Glycogen synthase kinase-3 beta (GSK3B), Homo sapiens (entries 1 to 248 of 745)

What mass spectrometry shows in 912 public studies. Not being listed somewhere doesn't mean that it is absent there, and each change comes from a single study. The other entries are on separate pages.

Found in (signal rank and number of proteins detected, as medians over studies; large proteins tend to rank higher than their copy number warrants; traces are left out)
hippocampal graft (Homo sapiens with Mus musculus): #710 of 7600 (1 study)
iPSC-derived dopaminergic neurons: #790 of 8800 (1 study)
induced neurons: #680 of 5900 (5 studies, 560 to 2100)
iPSC-derived neural stem cells: #360 of 1500 (1 study)
COR-L24 cells: #890 of 8500 (1 study)
pluripotent stem cell-derived neurons: #660 of 4100 (1 study)
CA1 region of hippocampus: #880 of 5300 (1 study)
low-grade serous ovarian cancer cells: #710 of 3400 (1 study)
midbrain organoids: #820 of 4400 (2 studies, 600 to 1000)
neurons: #980 of 5800 (1 study)
iPSC-derived cortical neurons: #980 of 5500 (2 studies, 810 to 1100)
telencephalic organoids: #1000 of 5900 (1 study)
double-positive cells: #1000 of 5800 (1 study)
frontal lobe: #740 of 3000 (1 study)
iPSC-derived neural stem cells (Homo sapiens with Dengue virus): #540 of 1500 (1 study)
OVCAR-8 cells: #1100 of 6000 (3 studies, 1100 to 3900)
iPSC-derived midbrain dopaminergic neurons: #1200 of 6800 (2 studies, 1100 to 1300)
temporal cortex: #1000 of 4800 (2 studies, 950 to 1100)
cortical plate: #770 of 2600 (1 study)
substantia nigra: #1100 of 4800 (3 studies, 970 to 1400)
embryo: #540 of 1200 (1 study)
TT cells: #1400 of 8100 (1 study)
blood platelets: #1000 of 3700 (2 studies, 850 to 1200)
iPSC-derived neural stem cells (Homo sapiens with Zika virus): #650 of 1500 (1 study)
lentoid bodies: #1600 of 8700 (1 study)
cerebral cortex: #1300 of 5500 (5 studies, 950 to 1800)
medulloblastoma tumor: #1600 of 8300 (1 study)
neural stem cells: #1600 of 8400 (2 studies, 1500 to 1700)
NCI-H1568 cells: #1500 of 7200 (1 study)
OECM-1 cells: #1400 of 6700 (1 study)
Merkel cell carcinoma xenograft tumor (Homo sapiens with Mus musculus): #1800 of 11000 (1 study)
iPSC-derived neuronal cells: #1500 of 7600 (1 study)
NCI-H929 cells: #1600 of 8500 (1 study)
NIH:OVCAR-3 cells: #1300 of 4900 (1 study)
iPSC-derived retinal pigment epithelium: #1600 of 7600 (1 study)
hippocampus: #1200 of 4100 (4 studies, 840 to 2300)
CHME3 cells: #1100 of 3800 (1 study)
BT40 cells: #1300 of 4600 (1 study)
JJN-3 cells: #1700 of 8400 (1 study)
prefrontal cortex: #1800 of 8500 (1 study)
Ishikawa cells: #1400 of 5400 (2 studies)
iPSC-derived neural cells: #1700 of 8300 (1 study)
TIG-3 cells: #1600 of 6700 (1 study)
KM12L4a cells: #1500 of 5600 (1 study)
retinal pigment epithelium: #1600 of 7100 (1 study)
frontal cortex: #1200 of 3700 (3 studies, 950 to 1700)
MRC-5 cells (Homo sapiens with Simian adenovirus Y25 with Severe acute respiratory syndrome coronavirus 2): #1500 of 5900 (1 study)
bronchial epithelial cells (Homo sapiens with Severe acute respiratory syndrome coronavirus 2): #1500 of 5400 (1 study)
fibroblasts (Homo sapiens with Murine respirovirus): #1700 of 7300 (1 study)
cerebral organoids: #1600 of 6100 (7 studies, 980 to 3800)
HBEC3-KT cells: #1400 of 4600 (1 study)
BT-474 cells: #1600 of 6100 (3 studies, 1400 to 2100)
medulloblastoma: #1800 of 7700 (2 studies, 1500 to 2000)
aortic smooth muscle cells: #1500 of 5300 (1 study)
bronchial epithelial cells (Homo sapiens with Severe acute respiratory syndrome-related coronavirus): #1500 of 5400 (1 study)
H4 cells: #1500 of 5100 (1 study)
SCC13 cells: #1400 of 4400 (1 study)
cultured breast cell line: #1800 of 6900 (1 study)
BE(2)-C cells: #1800 of 7400 (1 study)
dentate gyrus: #1500 of 4900 (1 study)
sperm: #1400 of 4500 (6 studies, 1000 to 2100)
Jurkat cells: #1700 of 6200 (17 studies, middle half 1300 to 2200)
brain organoids (Homo sapiens with Oropouche virus): #1600 of 5200 (1 study)
LPS141 cells: #1800 of 6600 (1 study)
HPAC cells: #1700 of 6100 (1 study)
WM239A cells: #1800 of 7200 (1 study)
premotor cortex: #1300 of 3700 (1 study)
MNT-1 cells: #1700 of 5800 (2 studies, 810 to 2500)
lymphoma cell lines: #2100 of 9100 (1 study)
pleura: #1700 of 5500 (1 study)
glioblastoma cells: #1900 of 7200 (3 studies, 1700 to 3400)
cortical organoids: #1600 of 4900 (4 studies, 850 to 2100)
teratoma: #1300 of 3400 (1 study)
MFM223 and MDA-MB-231 cells: #1900 of 6900 (1 study)
NB1 cells: #2100 of 8300 (2 studies)
luminal progenitor cells: #1800 of 5800 (1 study)
LX-2 cells: #2000 of 7300 (2 studies, 1000 to 2900)
heart left ventricle: #1700 of 5500 (3 studies, 1700 to 3000)
brain: #1600 of 4700 (5 studies, 780 to 2300)
Ewing sarcoma cells: #2000 of 7300 (1 study)
iPSC-derived astrocytes (Homo sapiens with JC polyomavirus): #2100 of 7600 (1 study)
kidney tubular epithelial cells: #2300 of 9200 (1 study)
neuroepithelial stem cells: #1400 of 3200 (1 study)
pancreas: #1900 of 6200 (3 studies, 1700 to 3900)
MOLT-4 cells: #1800 of 5600 (2 studies, 1400 to 2100)
limbal epithelial stem cells: #1500 of 4100 (1 study)
T24 cells: #2100 of 7700 (2 studies, 1700 to 2500)
HGEK-16 gingival keratinocytes (Homo sapiens with Aggregatibacter aphrophilus with Aggregatibacter actinomycetemcomitans): #1400 of 3300 (1 study)
trophoblast stem cells: #1800 of 5200 (2 studies, 1500 to 2000)
entorhinal cortex: #1700 of 4800 (1 study)
RC-K8 cells: #2200 of 7800 (1 study)
HEK293 Flp-In cells: #2300 of 8400 (1 study)
neural stem cell spheroids: #1300 of 2600 (1 study)
CaOV3 cells: #1700 of 5000 (1 study)
HGEK-16 gingival keratinocytes: #1400 of 3100 (1 study)
cardiac organoids: #1700 of 5000 (2 studies, 1500 to 2000)
QBI-293 cells: #2100 of 7000 (1 study)
Purkinje cells: #1400 of 3400 (1 study)
neural progenitor cells: #2100 of 7300 (3 studies, 1300 to 2700)
platelets: #1400 of 3300 (6 studies, 1100 to 2000)
HGEK-16 gingival keratinocytes (Homo sapiens with Aggregatibacter aphrophilus): #1400 of 3300 (1 study)
keratinocytes: #1600 of 4100 (6 studies, 1300 to 2100)
lung adenocarcinoma cells: #2100 of 7100 (2 studies, 1900 to 2400)
BEAS-2B cells: #1800 of 5200 (2 studies, 1300 to 2300)
A431 cells: #2200 of 7900 (3 studies, 2200 to 2400)
gingival fibroblasts (Homo sapiens with Human alphaherpesvirus 1): #1800 of 5200 (1 study)
endothelial colony forming cells: #2300 of 8300 (1 study)
iPSC-derived cardiomyocytes: #2000 of 6000 (7 studies, 1500 to 4000)
intestine: #1300 of 2600 (1 study)
hTERT RPE-1 cells: #2100 of 7100 (3 studies, 1900 to 2800)
SK-MEL-28 cells: #2100 of 7000 (2 studies)
glioblastoma tumor: #1400 of 3100 (1 study)
embryoid bodies: #2200 of 7200 (1 study)
1321N1 cells: #2700 of 11000 (1 study)
P12-ICHIKAWA cells: #1500 of 3300 (1 study)
OPM-2 cells: #2300 of 8100 (1 study)
SK-N-BE(2) cells: #2100 of 6600 (2 studies, 2000 to 2100)
A375 cells: #2000 of 6000 (13 studies, middle half 1500 to 2300)
HaCaT cells: #2200 of 7100 (4 studies, 1900 to 3000)
bone marrow mesenchymal stromal cells: #2000 of 5800 (1 study)
Panc 10.05 cells: #1900 of 5500 (1 study)
KYSE-270 cells: #2400 of 8300 (1 study)
MRC-5 cells: #1800 of 4700 (2 studies, 1500 to 2100)
MD55A3 cells: #2300 of 7700 (1 study)
organotypic epidermis: #2100 of 6700 (1 study)
NCI-H292 cells: #2000 of 6000 (1 study)
brainstem: #1700 of 4000 (1 study)
prostate cancer cells: #2400 of 8400 (2 studies, 1600 to 3200)
parietal cortex: #1600 of 3700 (1 study)
cholangiocytes: #2300 of 7500 (1 study)
decidua: #1100 of 1900 (1 study)
perirhinal cortex: #1800 of 4900 (1 study)
mesenchymal stem cells: #2100 of 6300 (3 studies, 2000 to 2800)
cardiac endothelial cells: #2400 of 8400 (1 study)
SW1990 cells: #2200 of 7000 (1 study)
neuroblastoma cells: #1400 of 2700 (2 studies, 830 to 2000)
GAMG cells: #2200 of 7000 (2 studies, 2100 to 2300)
KM12C cells: #2200 of 6800 (1 study)
foreskin fibroblasts: #1900 of 5100 (2 studies, 1700 to 2200)
N/TERT keratinocytes: #1800 of 4700 (1 study)
high-grade glioma: #1800 of 4600 (1 study)
HSB-2 cells: #1600 of 3300 (1 study)
Flp-In 293 cells: #2400 of 7700 (1 study)
iPSC-derived neurons: #2200 of 6600 (5 studies, 960 to 3400)
HT-1080 cells: #1900 of 5000 (5 studies, 1600 to 2300)
U-87 MG cells: #1900 of 5200 (4 studies, 1500 to 3600)
cortical neurons: #1300 of 2200 (1 study)
left atrium: #2000 of 5300 (1 study)
HK-2 cells (Homo sapiens with Severe acute respiratory syndrome coronavirus 2): #1800 of 4300 (1 study)
RD cells (Homo sapiens with Enterovirus A71): #1400 of 2600 (1 study)
HGEK-16 gingival keratinocytes (Homo sapiens with Aggregatibacter actinomycetemcomitans): #1600 of 3300 (1 study)
KM12SM cells: #2200 of 6700 (1 study)
NALM-6 cells: #2500 of 8100 (1 study)
left ventricle: #1900 of 5000 (5 studies, 1700 to 2800)
skin fibroblasts: #1800 of 4300 (8 studies, middle half 1500 to 2000)
ventricular zone: #1400 of 2600 (1 study)
SK-MEL-2 cells: #2200 of 6600 (1 study)
MCF7 and T47D cells: #2400 of 7400 (1 study)
placenta barrier model: #2300 of 7000 (1 study)
bronchial epithelial cells: #1900 of 4600 (2 studies, 1300 to 2400)
HEL cells: #2100 of 5500 (1 study)
SCaBER cells: #2000 of 5400 (1 study)
QH cells: #1700 of 3500 (1 study)
SW620 cells: #2300 of 6700 (4 studies, 1900 to 4000)
LS180 cells: #2900 of 11000 (1 study)
Ewing sarcoma xenograft tumors (Homo sapiens with Mus musculus): #2100 of 5600 (1 study)
HFFF-TERT fibroblasts (Homo sapiens with Human betaherpesvirus 5): #2500 of 7800 (1 study)
TEX cells: #2300 of 6800 (1 study)
BT-20 cells: #2200 of 6000 (2 studies, 1900 to 2500)
NT2-D1 cells: #2000 of 4800 (1 study)
sensorimotor cortex: #1600 of 3200 (1 study)
A375R cells: #2100 of 5600 (1 study)
H441 cells: #2500 of 7700 (2 studies, 2200 to 2800)
microglia: #2400 of 7200 (1 study)
blood outgrowth endothelial cells: #2600 of 8300 (1 study)
motor cortex: #1600 of 3000 (1 study)
KMS-34 cells: #1900 of 4700 (1 study)
EA.hy926 cells: #2500 of 7900 (2 studies, 1800 to 3300)
aortic endothelial cells: #2700 of 8600 (1 study)
right atrium: #2100 of 5200 (2 studies, 2000 to 2200)
MDA-MB-468 cells: #2200 of 5600 (5 studies, 1700 to 2700)
dermal fibroblasts: #2200 of 5700 (7 studies, 1900 to 3200)
2-cell embryo: #2200 of 6100 (1 study)
lung endothelial cells: #2700 of 8500 (1 study)
glioma stem cells: #2400 of 7000 (3 studies, 1900 to 4200)
middle temporal gyrus: #1600 of 3200 (1 study)
liver endothelial cells: #2700 of 8400 (1 study)
OCI-Ly1 cells: #2600 of 7900 (1 study)
HUVEC: #2300 of 6500 (5 studies, 1700 to 2500)
myoblasts: #1300 of 2000 (1 study)
temporal lobe: #1800 of 3800 (1 study)
brain endothelial cells: #2700 of 8500 (1 study)
ALL-SIL cells: #1700 of 3300 (1 study)
occipital cortex: #1800 of 3800 (1 study)
BLM cells: #2600 of 7700 (1 study)
iPSC-derived astrocytes: #2400 of 6800 (4 studies, 1700 to 3300)
SU.86.86 cells: #2600 of 7900 (1 study)
glioblastoma stem cells: #1700 of 3400 (1 study)
myotubes: #1300 of 2100 (1 study)
HUVEC-CS cells: #2300 of 5900 (1 study)
A549 cells: #2500 of 7100 (18 studies, middle half 2200 to 3200)
LM2 cells: #2500 of 7400 (1 study)
A431/CCKBR cells: #1800 of 3500 (1 study)
HAP1 cells: #2500 of 7100 (9 studies, middle half 2400 to 3200)
differentiated neural progenitor cells: #2300 of 5900 (1 study)
451Lu cells: #1900 of 4000 (1 study)
iPSC-derived endothelial cells: #2400 of 6700 (1 study)
MO3.13 cells: #1500 of 2400 (2 studies, 1000 to 1900)
BJ fibroblasts: #1500 of 2500 (1 study)
A2780 cells: #2600 of 7300 (3 studies, 2400 to 3000)
NUGC cells: #1400 of 2200 (1 study)
1BR3-hTERT cells: #2600 of 7400 (1 study)
KM12 cells: #2200 of 5500 (2 studies, 1500 to 2900)
umbilical vein endothelial cells: #2300 of 5900 (3 studies, 2100 to 3200)
kidney endothelial cells: #2800 of 8500 (1 study)
olfactory bulb: #1700 of 3000 (2 studies, 1500 to 1800)
myocardium: #1600 of 2800 (1 study)
liver sinusoidal endothelial cells: #2500 of 6800 (1 study)
breast tumor: #2100 of 4900 (3 studies, 1900 to 4300)
endothelial cells: #2000 of 4300 (1 study)
A1847 cells: #2000 of 4400 (1 study)
IMR-90 cells: #2600 of 7500 (1 study)
RKO cells: #2400 of 6500 (6 studies, 1500 to 3900)
A-498 cells: #2200 of 5300 (2 studies, 2000 to 2400)
cerebellum: #1900 of 3700 (5 studies, 1200 to 2500)
granulosa cells: #2200 of 5200 (2 studies, 1700 to 2700)
iPSC-derived myoblasts: #2300 of 5700 (1 study)
HaCaT cells (Homo sapiens with Human alphaherpesvirus 1): #2300 of 5800 (1 study)
colon organoids: #2600 of 7500 (1 study)
SH-SY5Y cells: #2600 of 7300 (14 studies, middle half 2000 to 3600)
heart: #2000 of 4300 (2 studies, 1600 to 2500)
white matter: #1800 of 3600 (3 studies, 1800 to 1900)
HT-29 cells: #2600 of 7100 (6 studies, 1800 to 3500)
SNU-C5 cells (Homo sapiens with Escherichia coli): #2900 of 9100 (1 study)
U1 cells (Homo sapiens with Human immunodeficiency virus 1): #2500 of 6400 (1 study)
HEK293T cells (Homo sapiens with Severe acute respiratory syndrome coronavirus 2): #2200 of 5200 (1 study)
A549-ACE2 cells (Homo sapiens with Severe acute respiratory syndrome-related coronavirus): #2300 of 5700 (1 study)
PEER cells: #1800 of 3400 (1 study)
induced pluripotent stem cells: #2700 of 7700 (15 studies, middle half 2200 to 3300)
SK-MEL-147 cells: #2800 of 8000 (1 study)
143B cells: #2100 of 4500 (1 study)
PC-3 cells: #2400 of 5800 (8 studies, middle half 2100 to 2700)
22Rv1 cells: #2200 of 5200 (7 studies, 1500 to 4300)
medulla oblongata: #1700 of 2900 (1 study)
UM-UC-3 cells: #2200 of 5200 (1 study)
dental pulp stem cells: #2100 of 4400 (1 study)
LOUCY cells: #1900 of 3600 (1 study)
A549 cells (Homo sapiens with Simian adenovirus Y25 with Severe acute respiratory syndrome coronavirus 2): #2500 of 6400 (1 study)